**Sus scrofa KBTBD11 Kelch repeat and BTB domain containing 11**

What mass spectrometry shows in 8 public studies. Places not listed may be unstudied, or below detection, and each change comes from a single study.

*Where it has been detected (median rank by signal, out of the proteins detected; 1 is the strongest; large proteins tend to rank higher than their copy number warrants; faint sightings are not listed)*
caudate nucleus; no. 630 of 5100 (1 study)
cerebral cortex; no. 610 of 4600 (1 study)
pancreas; no. 2100 of 6500 (2 studies, 1200 to 3000)
airway leukocytes; no. 1500 of 2400 (1 study)
kidney; no. 1800 of 3300 (1 study)
liver; no. 2600 of 5600 (1 study)
longissimus dorsi muscle; no. 2700 of 5100 (1 study)
left atrium; no. 3600 of 5200 (1 study)

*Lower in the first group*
6 months vs 0 months old, large-body Lijiang pigs — longissimus dorsi muscle of large-body Lijiang pigs — 2.3× (n=3)
6 months vs 0 months old, small-body Lijiang pigs — longissimus dorsi muscle of small-body Lijiang pigs — quantified only in small 0 mo (n=3)